PHLDB1, Pleckstrin homology like domain family B member 1 in Chlorocebus sabaeus

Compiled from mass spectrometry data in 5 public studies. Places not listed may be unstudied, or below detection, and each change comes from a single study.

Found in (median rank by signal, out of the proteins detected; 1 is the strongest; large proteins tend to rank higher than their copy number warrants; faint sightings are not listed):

  Vero E6 cells | no. 400 of 5100 (2 studies, 270 to 520)
  Vero E6 cells (Chlorocebus sabaeus with Severe acute respiratory syndrome coronavirus 2) | no. 640 of 4300 (4 studies, 240 to 2700)
  COS-7 cells | no. 1900 of 7900 (1 study)